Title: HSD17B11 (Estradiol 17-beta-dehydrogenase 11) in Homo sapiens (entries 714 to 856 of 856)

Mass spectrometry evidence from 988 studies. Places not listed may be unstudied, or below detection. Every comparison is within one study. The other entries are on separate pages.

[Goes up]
day 3 of neuronal differentiation vs undifferentiated iPSCs [human KOLF2.1J iPSCs differentiated into neurons in culture]: 2.1x (n=5)
day 7 of neuronal differentiation vs undifferentiated iPSCs [human KOLF2.1J iPSCs differentiated into neurons in culture]: 3.4x (n=5)
day 10 of neuronal differentiation vs undifferentiated iPSCs [human KOLF2.1J iPSCs differentiated into neurons in culture]: 2.4x (n=5)
day 14 of neuronal differentiation vs undifferentiated iPSCs [human KOLF2.1J iPSCs differentiated into neurons in culture]: 2.7x (n=5); this study has 2 more such comparisons
day 5 vs day 0 of doxycycline-induced NGN3 differentiation [human NGN3-inducible iPSC-derived neurons (NGN3m line) differentiated in culture]: 2.5x (n=3)
day 5 vs day 3 of doxycycline-induced NGN3 differentiation [human NGN3-inducible iPSC-derived neurons (NGN3m line) differentiated in culture]: 1.6x (n=3)
day 7 of differentiation vs day 0 iPSCs [human Ff-I01 iPSCs differentiated into hepatocyte-like cells in 2D culture]: 1.3x (n=3)
day 9 of differentiation vs day 0 iPSCs [human Ff-I01 iPSCs differentiated into hepatocyte-like cells in 2D culture]: 1.7x (n=3)
day 11 of differentiation vs day 0 iPSCs [human Ff-I01 iPSCs differentiated into hepatocyte-like cells in 2D culture]: 4x (n=3)
day 13 of differentiation vs day 0 iPSCs [human Ff-I01 iPSCs differentiated into hepatocyte-like cells in 2D culture]: 8.3x (n=3); this study has 2 more such comparisons
basal-out suspension culture vs Matrigel culture, both in differentiation medium for 6 days [human jejunal enteroids derived from adult stem cells]: 2.1x (n=4)
apical-out suspension culture vs Matrigel culture, both in differentiation medium for 6 days [human jejunal enteroids derived from adult stem cells]: 7.3x (n=4)
ATP6V1E1 knockdown vs non-targeting control [lysosomes isolated by Lyso-IP from human K562 CRISPRi cells (total lysosomal extract)]: 1.3x (n=3)
differentiation day 1 (24 h) vs proliferating myoblasts (day -1) [immortalized human KM155C25 skeletal muscle satellite cells]: 1.3x (n=3)
severe alcohol-related hepatitis vs healthy liver [RIPA-insoluble protein fraction of human liver tissue]: 2.6x (n=11)
LNCaP prostate cancer cells vs benign RWPE-1 cells, both in MEM [human LNCaP prostate cancer cells vs human RWPE-1 benign prostate epithelial cells]: 2.3x (n=3)
10 nM R1881 vs ethanol vehicle [human LNCaP cells grown in charcoal-stripped serum medium]: 5.6x (n=3)
day 15 of differentiation vs day 0, wild type [human LUHMES cells differentiated towards neurons in culture]: 1.7x (n=3)
CL1-5 cell line vs CL1-0 cell line [membrane proteins from human lung adenocarcinoma cell lines]: 1.5x (n=3)
long-term estrogen-deprived (LTED) cells in their own estrogen-free medium vs parental cells in normal medium [human MCF7 breast cancer cells]: quantified only in LTED (n=3)
MDA-MB-231 triple-negative breast cancer cells vs non-tumorigenic MCF-10A cells [human MDA-MB-231 breast cancer cells vs human MCF-10A breast epithelial cells]: 46x (n=9)
doxycycline-induced EWSR1-FLI1 knockdown vs untreated [human MHH-ES-1 Ewing sarcoma cells with doxycycline-inducible EWSR1-FLI1 shRNA]: 2.5x (n=3)
day 120 vs day 40 in hSYN1::dTomato+ neurons [hSYN1::dTomato-positive cells FACS-sorted from telencephalic organoids grown from human H9 dual reporter stem cells]: 2.1x (n=3)
day 59 duct-like organoids vs day 13 pancreatic progenitors [pancreatic cells differentiated in vitro from human embryonic stem cell line HUES8]: 3.5x (n=3)
500 nM brequinar (7 days) vs DMSO [human PaTu-8902 pancreatic cancer cells]: 1.4x (n=3)
5 uM brequinar (7 days) vs DMSO [human PaTu-8902 pancreatic cancer cells]: 1.5x (n=3)
PC3 prostate cancer cells vs benign RWPE-1 cells, both in MEM [human PC3 prostate cancer cells vs human RWPE-1 benign prostate epithelial cells]: 2.4x (n=3)
STAU1 knockdown vs control [human RD embryonal rhabdomyosarcoma cells]: 1.5x (n=3)
doxycycline-induced EWSR1-FLI1 knockdown vs untreated [human RD-ES Ewing sarcoma cells with doxycycline-inducible EWSR1-FLI1 shRNA]: 2.1x (n=3)
10 µM TBBPA vs DMSO (8 days) [in vitro differentiated human SGBS adipocytes]: 1.7x (n=4)
retinoic acid in 10% FBS for 6 days vs undifferentiated [human SH-SY5Y neuroblastoma cells]: 2.8x (n=3)
retinoic acid then retinoic acid plus TPA in 10% FBS for 6 days vs undifferentiated [human SH-SY5Y neuroblastoma cells]: 3x (n=3)
retinoic acid in 3% FBS for 6 days vs undifferentiated [human SH-SY5Y neuroblastoma cells]: 2.7x (n=3)
retinoic acid then retinoic acid plus TPA in 3% FBS for 6 days vs undifferentiated [human SH-SY5Y neuroblastoma cells]: 1.9x (n=3)
skin incision vs contralateral non-incised skin [skin biopsies of human volunteers]: 1.7x (n=21)
2 days after wounding vs 1 day after wounding [full-thickness skin biopsies from leg wounds of healthy older adults]: 1.7x (n=14)
periprosthetic joint infection vs non-infectious arthroplasty failure [sonicate fluid from arthroplasty components removed at revision surgery from people]: 1.5x (n=24)
prostratin vs untreated [human U1 promonocytic cells latently infected with HIV-1]: 1.4x (n=3)
DON vs untreated [human U1 promonocytic cells latently infected with HIV-1]: 1.3x (n=3)
DON plus prostratin vs untreated [human U1 promonocytic cells latently infected with HIV-1]: 1.5x (n=3)
H2O2 (20 min) vs untreated [chromatin fraction of human U2OS cells]: 1.7x (n=4)
H2O2 (60 min) vs untreated [chromatin fraction of human U2OS cells]: 2.5x (n=4)
DON vs untreated [human U937 promonocytic cells]: 1.5x (n=3)
DON plus prostratin vs untreated [human U937 promonocytic cells]: 1.6x (n=3)
TBXT-inhibiting DARPin D4 vs control DARPin E3_5, both with non-targeting sgRNA [human UM-Chor1 chordoma cells expressing Cas9]: 1.7x (n=3)
reconditioning with whole blood vs decellularized [tissue-engineered human veins]: 1.6x (n=15)
100 mM ethanol for 48 h vs untreated [human VL-17A cells (HepG2 derivative overexpressing alcohol dehydrogenase and CYP2E1)]: 1.5x (n=5)

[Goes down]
thalidomide-degrader-resistant vs parental [human A1847 ovarian cancer cells]: 1.8x (n=4)
Crohn's disease affected area vs control [ascending colon biopsies from pediatric patients]: 1.9x (n=32)
ulcerative colitis affected area vs control [ascending colon biopsies from pediatric patients]: 2.4x (n=30)
EBV infection (2 days) vs uninfected [primary B cells isolated from human peripheral blood and cultured]: 1.8x (n=3)
EBV infection (4 days) vs uninfected [primary B cells isolated from human peripheral blood and cultured]: 2.1x (n=3)
EBV infection (7 days) vs uninfected [primary B cells isolated from human peripheral blood and cultured]: 2x (n=3)
EBV infection (14 days) vs uninfected [primary B cells isolated from human peripheral blood and cultured]: 2.2x (n=3)
EBV infection (28 days) vs uninfected [primary B cells isolated from human peripheral blood and cultured]: 2.1x (n=3)
development group (neonates and infants) vs children and adults [brain microvessels isolated from post-mortem human cortex]: 1.8x (n=10)
primary colorectal cancer tumour vs normal colon tissue [formalin-fixed paraffin-embedded tissue from colorectal cancer patients]: 1.5x (n=16)
primary colorectal carcinoma vs normal adjacent mucosa [colon tissue of patients with metastatic colorectal cancer]: 6.2x (n=4)
colorectal cancer tumor vs adjacent normal tissue [colon tissue from colorectal cancer patients]: 1.6x (n=45)
interferon gamma (600 ng/ml, 48 h) vs DMSO vehicle control [colorectal cancer patient-derived organoid cells expanded in culture]: 1.8x (n=3)
rosiglitazone vs solvent control [adipocytes differentiated in culture from stromal vascular fraction cells of human subcutaneous adipose tissue]: 2.1x (n=7)
hydrocortisone (2.75 µM, 48 h) vs vehicle [human H1944 lung adenocarcinoma cells grown after hormone deprivation]: 1.9x (n=3)
HNF4A DNA-binding domain deletion vs wild type, at day 9 [hepatic progenitor cells (day 9 of differentiation) derived from human embryonic stem cells]: 12x (n=4)
HNF4A SUMO consensus motif mutant (K365R, D367A) vs wild type, at day 9 [hepatic progenitor cells (day 9 of differentiation) derived from human embryonic stem cells]: 4.1x (n=4)
HNF4A DNA-binding domain deletion vs wild type, at day 16 [immature hepatocytes (day 16 of differentiation) derived from human embryonic stem cells]: 22x (n=4)
25 µM mitragynine (24 h) vs DMSO vehicle [human HT-29 colorectal adenocarcinoma cells]: 2.8x (n=5)
50 µM mitragynine (24 h) vs DMSO vehicle [human HT-29 colorectal adenocarcinoma cells]: 2.1x (n=5)
iPSC 201B7 vs parental dermal fibroblasts [human induced pluripotent stem cells 201B7 vs human dermal fibroblasts HDF1388 in culture]: 6.3x (n=3)
Crohn's disease vs healthy control [intestinal biopsies (ileum or colon) from newly diagnosed, treatment-naive patients and healthy controls]: 2.1x (n=67)
passage 0 vs day 17 of differentiation [human induced pluripotent stem cells differentiated into keratinocytes in culture]: 1.7x (n=5)
IFNγ plus LPS (48 h) vs untreated [macrophages differentiated from human induced pluripotent stem cells]: 1.9x (n=3)
IFNγ plus LPS vs IL-4 (48 h) [macrophages differentiated from human induced pluripotent stem cells]: 1.6x (n=3)
day 1 vs day 0 of doxycycline-induced NGN3 differentiation [human NGN3-inducible iPSC-derived neurons (NGN3m line) differentiated in culture]: quantified only in Day 0 (n=3)
CTL019 CAR-T cells (3 days) vs no CAR-T cells, non-targeting control [human JeKo-1 mantle cell lymphoma cells with CRISPR activation]: 1.5x (n=3)
chronic BRAF-inhibitor resistant vs parental, both DMSO-treated [human K029A melanoma cells]: 2x (n=3)
day 34 vs day 22 of differentiation [kidney organoids differentiated from human induced pluripotent stem cells]: 1.7x (n=3)
hepatocellular carcinoma tumor vs adjacent non-tumor tissue [liver tissue from patients with hepatocellular carcinoma]: 1.8x (n=124)
liver metastasis vs normal adjacent colon mucosa [liver tissue of patients with metastatic colorectal cancer vs colon tissue of patients with metastatic colorectal cancer]: 4.5x (n=4)
lymphocyte-rich hepatocellular carcinoma vs adjacent normal tissue [formalin-fixed paraffin-embedded liver tissue from patients with hepatocellular carcinoma]: 1.5x (n=13)
lung tumor vs normal tumor-adjacent tissue [lung tissue of non-small cell lung cancer patients]: 1.7x (n=25)
squamous cell carcinoma vs adenocarcinoma [early-stage non-small cell lung cancer tumours]: 1.5x (n=32)
large cell neuroendocrine carcinoma vs adenocarcinoma [early-stage non-small cell lung cancer tumours]: 1.5x (n=10)
squamous cell carcinoma vs adenocarcinoma [primary non-small cell lung tumours from patients]: 2.1x (n=24)
M1 macrophages vs monocytes [monocyte-derived myeloid cells from healthy human blood donors vs monocytes from healthy human blood donors]: 3.4x (n=3)
M2 macrophages vs monocytes [monocyte-derived myeloid cells from healthy human blood donors vs monocytes from healthy human blood donors]: 2x (n=3)
radioresistant vs parental (radiosensitive) [human MDA-MB-231 triple-negative breast cancer cells]: 1.6x (n=3)
interferon gamma (M1 polarisation) vs M-CSF-only control [surface proteins of human monocyte-derived macrophages differentiated in culture from CD14+ blood monocytes]: 1.9x (n=2)
EZH2 inhibitor vs DMSO [human OCI-Ly18 diffuse large B cell lymphoma cells]: 1.9x (n=4)
long-term zinc treatment vs untreated [human PC-3 prostate cancer cells]: 3.4x (n=3)
castration-resistant VCaP-CR vs hormone-naive VCaP tumours [orthotopic tumours from human VCaP prostate cancer cells grown in the prostate of male nude mice]: 3.6x (n=3)
48 h after enzymatic dissociation vs undissociated monolayer [human induced pluripotent stem cell-derived retinal pigment epithelium monolayers]: 1.4x (n=3)
MZ1-resistant vs parental [human SUM159 breast cancer cells]: 2x (n=4)
chronic vs acute stimulation at day 8 [in vitro stimulated primary human T cells]: 2.7x (n=3)
Nutlin-3a (24 h) vs DMSO, in RFX7 knock-out cells [human U2OS osteosarcoma cells]: 1.6x (n=10)

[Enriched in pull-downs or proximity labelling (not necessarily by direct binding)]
NCAP-GFP-His pull-down vs GFP-His alone, both untreated [anti-His pull-downs from human A549 lung carcinoma cells transfected with GFP-His-tagged constructs]: 2.6x (n=3)
calnexin-HA pull-down vs untagged-cell pull-down, mock-infected [anti-HA pull-downs of ER-enriched post-mitochondrial fractions from human A549 cells]: 13x (n=6)
V5-FFAR2 pull-down vs V5-EGFP pull-down, both after IFNα [anti-V5 pull-downs from human A549 cells expressing doxycycline-induced V5-tagged proteins]: quantified only in FFAR2 IFN (n=3)
RP11-433J24.5 microprotein pull-down vs FLAG control [anti-FLAG pull-downs from human cells expressing FLAG-tagged constructs]: quantified only in RP11-433J24.5 bait (n=3)
x-alk-IAA probe with UV vs DMSO vehicle [neutravidin pull-downs of clicked probe-labeled proteins from human epithelial cancer cells]: quantified only in x-alk-IAA UV (n=4)
x-alk-IAA probe with UV vs without UV [neutravidin pull-downs of clicked probe-labeled proteins from human epithelial cancer cells]: quantified only in x-alk-IAA UV (n=4)
AGT-Mi-expressing cells vs untransfected cells, anti-AGT pull-down [anti-AGT immunoprecipitates from human HEK293 cells]: 3.5x (n=3)
GFP-MGF360-21R pull-down vs GFP alone [anti-GFP pull-downs from human HEK293 cells infected with ASFV]: 2x (n=3)
TurboID-NUDT5 vs TurboID-GFP [streptavidin pull-downs from human HEK293 Flp-In cells expressing doxycycline-induced TurboID-NUDT5, grown with adenosine and biotin vs streptavidin pull-downs from human HEK293 Flp-In cells expressing doxycycline-induced TurboID-GFP, grown with adenosine and biotin]: 2.4x (n=3)
FAM134B BiCAP pull-down vs control vector pull-down [anti-GFP BiCAP pull-downs from human HEK293T cells co-expressing V1 and V2 constructs]: 2.2x (n=3)
FAM134B BiCAP pull-down vs control vector pull-down, both with Torin 1 [anti-GFP BiCAP pull-downs from human HEK293T cells co-expressing V1 and V2 constructs]: 2.4x (n=3)
Af1521 beads vs empty beads, with macrodomain 1 mutant PARP14 expressed [Af1521 macrodomain pull-downs from human HEK293T cells expressing YFP-PARP14 vs empty control-bead pull-downs from human HEK293T cells expressing YFP-PARP14]: 2.2x (n=5, technical repeats)
TOMM22-FLAG pull-down vs empty vector pull-down [anti-FLAG pull-downs from mitochondria of human HEK293T cells]: 3x (n=4)
ER-tag anti-HA IP vs control-tag IP [human HEK293T cells expressing EMC3-mScarlet epitope-tag constructs]: 39x (n=3)
ATG7(2) pull-down vs empty vector pull-down [anti-FLAG pull-downs from human Huh7 cells]: 2.3x (n=3)
ATG7(2) pull-down vs uninduced control pull-down [anti-FLAG pull-downs from human Huh7 cells]: 2.3x (n=3)
673A-Ald probe pull-down vs DMSO no-probe control [streptavidin pull-downs from human cells with doxycycline-induced NRAS Q61R expression after 14 days of senescence induction]: 5.6x (n=4)
HA-Ub-PA probe pull-down vs no-probe control [anti-HA pull-downs from human SH-SY5Y neuroblastoma cell lysates]: 3.2x (n=2)
OB-b3 probe (1 µM) vs null probe (20 µM) [biotin-azide Neutravidin pull-downs of photo-crosslinked probe-labelled proteins from human SJSA-1 cells]: quantified only in OB-b3 probe (n=4)
OP-1 probe (10 µM) vs null probe (20 µM) [biotin-azide Neutravidin pull-downs of photo-crosslinked probe-labelled proteins from human SJSA-1 cells]: quantified only in OP-1 probe (n=4)
PP-2 probe (5 µM) vs null probe (20 µM) [biotin-azide Neutravidin pull-downs of photo-crosslinked probe-labelled proteins from human SJSA-1 cells]: quantified only in PP-2 probe (n=4)
APEX2-ULK1 wild type vs APEX2 alone, both tethered to mitochondria [APEX2 proximity-labelling streptavidin pull-downs from human U2OS Flp-In T-REx cells expressing mitochondria-anchored FRB-FIS1]: quantified only in ULK1 wild-type (n=3)

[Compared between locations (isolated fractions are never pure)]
late vs early endosomes, infected without amphotericin B [Homo sapiens A549 cells]: 3.1x higher (n=3)
primary adipocytes vs stromal vascular fraction [Homo sapiens]: 4.7x lower (n=7)
immune-enriched vs tumor-enriched cellular neighborhood [archival FFPE triple-negative breast cancer tissue, laser-microdissected cellular neighborhoods]: 13x higher (n=4)
membrane/organelle fraction vs cytosol, resting cells [Homo sapiens CD4+ T cells]: 5.4x higher (n=3)
isolated cerebral vessels vs bulk cortical tissue [cortical brain tissue of healthy adult humans]: 9.5x higher (n=4)
embryonic stem cells vs foreskin fibroblasts [Homo sapiens]: quantified only in Fibroblasts (n=3)
epithelium overlying fibroblastic foci vs IPF alveoli [laser-capture microdissected formalin-fixed lung tissue from humans]: 1.6x higher (n=11)
foreskin fibroblasts vs H9 embryonic stem cells [Homo sapiens]: 2x higher (n=3)
foreskin fibroblasts vs HS980 embryonic stem cells [Homo sapiens]: 2.2x higher (n=3)
microsomes vs cell lysate [human HEK293T cells expressing cleavable epitope-tagged REEP5]: 2.3x higher (n=3)
microsomes vs cell lysate [human HEK293T cells expressing cleavable epitope-tagged SEC61b]: 1.9x higher (n=3)
hepatic stellate cells vs hepatocytes [Homo sapiens]: 14x lower (n=3)
HepG2 cells vs PH5CH hepatocytes [Homo sapiens]: 2x higher (n=3)
Huh-7 Lunet hepatoma cells vs HEK293 cells [Homo sapiens]: 7x higher (n=4)
HUVECs vs iPSCs [Homo sapiens]: 1.9x higher (n=3)
hiPS cells vs HEK293 cells, both carrying inducible KRAB-dCas9 [Homo sapiens]: 2.6x lower (n=3)
KURAMOCHI vs CAOV3 cells [Homo sapiens]: 3.6x lower (n=6)
liver sinusoidal endothelial cells vs hepatocytes [Homo sapiens]: 39x lower (n=3)
MoVes vs small EVs [extracellular vesicles from human MDA-MB-231 breast cancer cells]: 9.5x higher (n=3)
monocytes vs CD8+ T cells [Homo sapiens]: 12x higher (n=4)
ductal organoids vs exocrine tissue [Homo sapiens]: 3.7x lower (n=2)
islets vs exocrine tissue, non-pregnant [Homo sapiens]: 2x lower (n=6)
stroma vs tumor epithelium [Homo sapiens]: 3.1x lower (n=15)
visceral vs subcutaneous adipose tissue [Homo sapiens]: 1.5x higher (n=32)
whole adipose tissue vs stromal vascular fraction [Homo sapiens]: 2.9x lower (n=7)

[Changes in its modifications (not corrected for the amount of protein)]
K105 ubiquitination (diGly remnant on lysine) (Q8NBQ5): CCNF knockout vs wild type [human SH-SY5Y cells]: 1.6x lower (n=4)
K105 GlyGly(K) remnant of ubiquitin and ISG15 conjugation (Q8NBQ5): ISG15 knockdown vs control [lipid droplets isolated from oleic acid-treated, Mycobacterium tuberculosis-infected human THP-1 macrophages]: 2.1x higher (n=3)